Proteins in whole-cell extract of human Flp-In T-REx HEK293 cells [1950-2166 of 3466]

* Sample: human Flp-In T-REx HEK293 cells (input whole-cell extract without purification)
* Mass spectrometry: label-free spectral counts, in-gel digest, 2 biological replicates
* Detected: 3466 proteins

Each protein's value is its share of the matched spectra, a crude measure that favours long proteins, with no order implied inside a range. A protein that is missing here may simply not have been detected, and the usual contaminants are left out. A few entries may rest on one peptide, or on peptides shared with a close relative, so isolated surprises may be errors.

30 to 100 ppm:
* A8MWL6 – Putative synaptogyrin-2 like protein
* ABCB8 – Mitochondrial potassium channel ATP-binding subunit [Q9NUT2]
* ABCF3 – ATP-binding cassette sub-family F member 3 [Q9NUQ8]
* ABI2 – Abl interactor 2 [Q9NYB9]
* AK4 – Adenylate kinase 4, mitochondrial [P27144]
* ALDH1A1 – Aldehyde dehydrogenase 1A1 [P00352]
* ALDH1L1 – Cytosolic 10-formyltetrahydrofolate dehydrogenase [O75891]
* ALG1 – Chitobiosyldiphosphodolichol beta-mannosyltransferase [Q9BT22]
* ALG6 – Dolichyl pyrophosphate Man9GlcNAc2 alpha-1,3-glucosyltransferase [Q9Y672]
* ANKS1A – Ankyrin repeat and SAM domain-containing protein 1A [Q92625]
* ANP32CP – Putative uncharacterized protein ANP32CP [O43423]
* AP1S1 – AP-1 complex subunit sigma-1A [P61966]
* AP2S1 – AP-2 complex subunit sigma [P53680]
* APPL1 – DCC-interacting protein 13-alpha [Q9UKG1]
* ARFGEF1 – Brefeldin A-inhibited guanine nucleotide-exchange protein 1 [Q9Y6D6]
* ARRB2 – Beta-arrestin-2 [P32121]
* ASCC3 – Activating signal cointegrator 1 complex subunit 3 [Q8N3C0]
* ATG3 – Ubiquitin-like-conjugating enzyme ATG3 [Q9NT62]
* ATL3 – Atlastin-3 [Q6DD88]
* ATP5MC2 – ATP synthase F(0) complex subunit C2, mitochondrial [Q06055]
* ATP5MC3 – ATP synthase F(0) complex subunit C3, mitochondrial [P48201]
* ATP6V0D1 – V-type proton ATPase subunit d 1 [P61421]
* ATPAF1 – ATP synthase mitochondrial F1 complex assembly factor 1 [Q5TC12]
* BCAT2 – Branched-chain-amino-acid aminotransferase, mitochondrial [O15382]
* BIRC6 – Dual E2 ubiquitin-conjugating enzyme/E3 ubiquitin-protein ligase BIRC6 [Q9NR09]
* BROX – BRO1 domain-containing protein BROX [Q5VW32]
* C16orf96 – Uncharacterized protein C16orf96 [A6NNT2]
* C4A – Complement C4-A [P0C0L4]
* C4B – Complement C4-B [P0C0L5]
* CAB39 – Calcium-binding protein 39 [Q9Y376]
* CAMK2B – Calcium/calmodulin-dependent protein kinase type II subunit beta [Q13554]
* CDC27 – Cell division cycle protein 27 homolog [P30260]
* CDK13 – Cyclin-dependent kinase 13 [Q14004]
* CERS6 – Ceramide synthase 6 [Q6ZMG9]
* CHD1 – Chromodomain-helicase-DNA-binding protein 1 [O14646]
* CHD6 – Chromodomain-helicase-DNA-binding protein 6 [Q8TD26]
* CHD7 – Chromodomain-helicase-DNA-binding protein 7 [Q9P2D1]
* CHD9 – Chromodomain-helicase-DNA-binding protein 9 [Q3L8U1]
* CIP2A – Protein CIP2A [Q8TCG1]
* CIZ1 – Cip1-interacting zinc finger protein [Q9ULV3]
* CLIC6 – Chloride intracellular channel protein 6 [Q96NY7]
* CNIH4 – Protein cornichon homolog 4 [Q9P003]
* COL14A1 – Collagen alpha-1(XIV) chain [Q05707]
* CPVL – Probable serine carboxypeptidase CPVL [Q9H3G5]
* CREBBP – CREB-binding protein [Q92793]
* CRKL – Crk-like protein [P46109]
* CSNK1A1 – Casein kinase I isoform alpha [P48729]
* CSNK1A1L – Casein kinase I isoform alpha-like [Q8N752]
* CTNNA2 – Catenin alpha-2 [P26232]
* DBNL – Drebrin-like protein [Q9UJU6]
* DFFA – DNA fragmentation factor subunit alpha [O00273]
* DNAJB11 – DnaJ homolog subfamily B member 11 [Q9UBS4]
* DST – Dystonin [Q03001]
* DTD1 – D-aminoacyl-tRNA deacylase 1 [Q8TEA8]
* EBP – 3-beta-hydroxysteroid-Delta(8),Delta(7)-isomerase [Q15125]
* EED – Polycomb protein EED [O75530]
* EEFSEC – Selenocysteine-specific elongation factor [P57772]
* EHD2 – EH domain-containing protein 2 [Q9NZN4]
* ELOA – Elongin-A [Q14241]
* EMC2 – ER membrane protein complex subunit 2 [Q15006]
* EP300 – Histone acetyltransferase p300 [Q09472]
* ERMP1 – Endoplasmic reticulum metallopeptidase 1 [Q7Z2K6]
* EXOC5 – Exocyst complex component 5 [O00471]
* EXOSC7 – Exosome complex component RRP42 [Q15024]
* FAH – Fumarylacetoacetase [P16930]
* FAM114A2 – Protein FAM114A2 [Q9NRY5]
* FAM162A – Protein FAM162A [Q96A26]
* FBXO7 – F-box only protein 7 [Q9Y3I1]
* FKBP15 – FK506-binding protein 15 [Q5T1M5]
* FMR1 – Fragile X messenger ribonucleoprotein 1 [Q06787]
* FNBP4 – Formin-binding protein 4 [Q8N3X1]
* FXR2 – RNA-binding protein FXR2 [P51116]
* GAK – Cyclin-G-associated kinase [O14976]
* GFAP – Glial fibrillary acidic protein [P14136]
* GLS – Glutaminase kidney isoform, mitochondrial [O94925]
* GNB2 – Guanine nucleotide-binding protein G(I)/G(S)/G(T) subunit beta-2 [P62879]
* GNB4 – Guanine nucleotide-binding protein subunit beta-4 [Q9HAV0]
* GNPNAT1 – Glucosamine 6-phosphate N-acetyltransferase [Q96EK6]
* GOLT1B – Vesicle transport protein GOT1B [Q9Y3E0]
* GPKOW – G-patch domain and KOW motifs-containing protein [Q92917]
* GSN – Gelsolin [P06396]
* HCCS – Holocytochrome c-type synthase [P53701]
* HECTD1 – E3 ubiquitin-protein ligase HECTD1 [Q9ULT8]
* HIBADH – 3-hydroxyisobutyrate dehydrogenase, mitochondrial [P31937]
* HLA-E – HLA class I histocompatibility antigen, alpha chain E [P13747]
* HPF1 – Histone PARylation factor 1 [Q9NWY4]
* ICMT – Protein-S-isoprenylcysteine O-methyltransferase [O60725]
* IFT25 – Intraflagellar transport protein 25 homolog [Q9Y547]
* ILVBL – 2-hydroxyacyl-CoA lyase 2 [A1L0T0]
* IQGAP3 – Ras GTPase-activating-like protein IQGAP3 [Q86VI3]
* JMJD6 – Bifunctional arginine demethylase and lysyl-hydroxylase JMJD6 [Q6NYC1]
* KHDRBS2 – KH domain-containing, RNA-binding, signal transduction-associated protein 2 [Q5VWX1]
* KIF1C – Kinesin-like protein KIF1C [O43896]
* KIF22 – Kinesin-like protein KIF22 [Q14807]
* KIF3B – Kinesin-like protein KIF3B [O15066]
* KIF3C – Kinesin-like protein KIF3C [O14782]
* KRT18 – Keratin, type I cytoskeletal 18 [P05783]
* LAS1L – Ribosomal biogenesis protein LAS1L [Q9Y4W2]
* LRATD2 – Protein LRATD2 [Q96KN1]
* LSM2 – U6 snRNA-associated Sm-like protein LSm2 [Q9Y333]
* MAGED1 – Melanoma-associated antigen D1 [Q9Y5V3]
* MBOAT7 – Membrane-bound acylglycerophosphatidylinositol O-acyltransferase MBOAT7 [Q96N66]
* MCCC1 – Methylcrotonoyl-CoA carboxylase subunit alpha, mitochondrial [Q96RQ3]
* MED1 – Mediator of RNA polymerase II transcription subunit 1 [Q15648]
* MKI67 – Proliferation marker protein Ki-67 [P46013]
* MRPL21 – Large ribosomal subunit protein bL21m [Q7Z2W9]
* MSH3 – DNA mismatch repair protein Msh3 [P20585]
* MT-ATP6 – ATP synthase F(0) complex subunit a [P00846]
* MT-ND5 – NADH-ubiquinone oxidoreductase chain 5 [P03915]
* MYCBP2 – E3 ubiquitin-protein ligase MYCBP2 [O75592]
* MYO1E – Unconventional myosin-Ie [Q12965]
* NAA50 – N-alpha-acetyltransferase 50 [Q9GZZ1]
* NCAM1 – Neural cell adhesion molecule 1 [P13591]
* NDUFA11 – NADH dehydrogenase [ubiquinone] 1 alpha subcomplex subunit 11 [Q86Y39]
* NELFCD – Negative elongation factor C/D [Q8IXH7]
* NF1 – Neurofibromin [P21359]
* NFKB2 – Nuclear factor NF-kappa-B p100 subunit [Q00653]
* NT5C2 – Cytosolic purine 5'-nucleotidase [P49902]
* NUP85 – Nuclear pore complex protein Nup85 [Q9BW27]
* NXN – Nucleoredoxin [Q6DKJ4]
* ORC5 – Origin recognition complex subunit 5 [O43913]
* OSBPL9 – Oxysterol-binding protein-related protein 9 [Q96SU4]
* OTUD4 – OTU domain-containing protein 4 [Q01804]
* P4HA1 – Prolyl 4-hydroxylase subunit alpha-1 [P13674]
* PANK4 – 4'-phosphopantetheine phosphatase [Q9NVE7]
* PARG – Poly(ADP-ribose) glycohydrolase [Q86W56]
* PBDC1 – Protein PBDC1 [Q9BVG4]
* PEF1 – Peflin [Q9UBV8]
* PGP – Glycerol-3-phosphate phosphatase [A6NDG6]
* PIPSL – Putative PIP5K1A and PSMD4-like protein [A2A3N6]
* PODXL – Podocalyxin [O00592]
* POLR2H – DNA-directed RNA polymerases I, II, and III subunit RPABC3 [P52434]
* POLRMT – DNA-directed RNA polymerase, mitochondrial [O00411]
* PPIAL4G – Peptidyl-prolyl cis-trans isomerase A-like 4G [P0DN37]
* PPIP5K2 – Inositol hexakisphosphate and diphosphoinositol-pentakisphosphate kinase 2 [O43314]
* PPM1F – Protein phosphatase 1F [P49593]
* PPP1R12A – Protein phosphatase 1 regulatory subunit 12A [O14974]
* PRPF38A – Pre-mRNA-splicing factor 38A [Q8NAV1]
* PRPF38B – Pre-mRNA-splicing factor 38B [Q5VTL8]
* PTER – N-acetyltaurine hydrolase [Q96BW5]
* PTGFRN – Prostaglandin F2 receptor negative regulator [Q9P2B2]
* Q56UQ5 – TPT1-like protein
* RABGAP1 – Rab GTPase-activating protein 1 [Q9Y3P9]
* RAP1BL – Ras-related protein Rap-1b-like protein [A6NIZ1]
* RBBP6 – E3 ubiquitin-protein ligase RBBP6 [Q7Z6E9]
* RBM12B – RNA-binding protein 12B [Q8IXT5]
* RBM27 – RNA-binding protein 27 [Q9P2N5]
* RFT1 – Man(5)GlcNAc(2)-PP-dolichol translocation protein RFT1 [Q96AA3]
* RHOB – Rho-related GTP-binding protein RhoB [P62745]
* RIC8A – Chaperone Ric-8A [Q9NPQ8]
* RNF2 – E3 ubiquitin-protein ligase RING2 [Q99496]
* RNF213 – E3 ubiquitin-protein ligase RNF213 [Q63HN8]
* RPAP3 – RNA polymerase II-associated protein 3 [Q9H6T3]
* RPP30 – Ribonuclease P protein subunit p30 [P78346]
* RPRD1B – Regulation of nuclear pre-mRNA domain-containing protein 1B [Q9NQG5]
* RPSA – Small ribosomal subunit protein uS2 [P08865]
* RSL1D1 – Ribosomal L1 domain-containing protein 1 [O76021]
* RYR1 – Ryanodine receptor 1 [P21817]
* SAR1B – Small COPII coat GTPase SAR1B [Q9Y6B6]
* SCAMP2 – Secretory carrier-associated membrane protein 2 [O15127]
* SCD – Stearoyl-CoA desaturase [O00767]
* SCRN1 – Secernin-1 [Q12765]
* SEPTIN14 – Septin-14 [Q6ZU15]
* SERBP1 – SERPINE1 mRNA-binding protein 1 [Q8NC51]
* SH3GL1 – Endophilin-A2 [Q99961]
* SHTN1 – Shootin-1 [A0MZ66]
* SLC2A1 – Solute carrier family 2, facilitated glucose transporter member 1 [P11166]
* SLC38A1 – Sodium-coupled neutral amino acid symporter 1 [Q9H2H9]
* SLTM – SAFB-like transcription modulator [Q9NWH9]
* SPRYD4 – SPRY domain-containing protein 4 [Q8WW59]
* SQLE – Squalene monooxygenase [Q14534]
* SRP14 – Signal recognition particle 14 kDa protein [P37108]
* STRN4 – Striatin-4 [Q9NRL3]
* SWAP70 – Switch-associated protein 70 [Q9UH65]
* SYNGR2 – Synaptogyrin-2 [O43760]
* SYNJ1 – Synaptojanin-1 [O43426]
* TBC1D10B – TBC1 domain family member 10B [Q4KMP7]
* TCEA1 – Transcription elongation factor A protein 1 [P23193]
* THOC6 – THO complex subunit 6 [Q86W42]
* TM9SF4 – Transmembrane 9 superfamily member 4 [Q92544]
* TMEM43 – Transmembrane protein 43 [Q9BTV4]
* TMEM70 – Transmembrane protein 70, mitochondrial [Q9BUB7]
* TMX2 – Thioredoxin-related transmembrane protein 2 [Q9Y320]
* TPD52L2 – Tumor protein D54 [O43399]
* TRIP10 – Cdc42-interacting protein 4 [Q15642]
* TRRAP – Transformation/transcription domain-associated protein [Q9Y4A5]
* TXLNG – Gamma-taxilin [Q9NUQ3]
* TXNL1 – Thioredoxin-like protein 1 [O43396]
* UBA5 – Ubiquitin-like modifier-activating enzyme 5 [Q9GZZ9]
* UBE2I – SUMO-conjugating enzyme UBC9 [P63279]
* UBE2V2 – Ubiquitin-conjugating enzyme E2 variant 2 [Q15819]
* UBXN1 – UBX domain-containing protein 1 [Q04323]
* UBXN7 – UBX domain-containing protein 7 [O94888]
* UGGT2 – UDP-glucose:glycoprotein glucosyltransferase 2 [Q9NYU1]
* UQCRFS1P1 – Putative cytochrome b-c1 complex subunit Rieske-like protein 1 [P0C7P4]
* VPS16 – Vacuolar protein sorting-associated protein 16 homolog [Q9H269]
* VPS26B – Vacuolar protein sorting-associated protein 26B [Q4G0F5]
* VPS36 – Vacuolar protein-sorting-associated protein 36 [Q86VN1]
* VPS4A – Vacuolar protein sorting-associated protein 4A [Q9UN37]
* VPS4B – Vacuolar protein sorting-associated protein 4B [O75351]
* VPS51 – Vacuolar protein sorting-associated protein 51 homolog [Q9UID3]
* WDFY1 – WD repeat and FYVE domain-containing protein 1 [Q8IWB7]
* WDR3 – WD repeat-containing protein 3 [Q9UNX4]
* WDR4 – tRNA (guanine-N(7)-)-methyltransferase non-catalytic subunit WDR4 [P57081]
* WFS1 – Wolframin [O76024]
* XPNPEP3 – Xaa-Pro aminopeptidase 3 [Q9NQH7]
* XPO6 – Exportin-6 [Q96QU8]
* YIPF5 – Protein YIPF5 [Q969M3]
* YTHDC1 – YTH domain-containing protein 1 [Q96MU7]
* YTHDF1 – YTH domain-containing family protein 1 [Q9BYJ9]
* YY1 – Transcriptional repressor protein YY1 [P25490]
* ZMYM3 – Zinc finger MYM-type protein 3 [Q14202]
* ZMYND8 – MYND-type zinc finger-containing chromatin reader ZMYND8 [Q9ULU4]
* ZNF384 – Zinc finger protein 384 [Q8TF68]
* ZNF503 – Zinc finger protein 503 [Q96F45]
* ZNF687 – Zinc finger protein 687 [Q8N1G0]
* ZRANB2 – Zinc finger Ran-binding domain-containing protein 2 [O95218]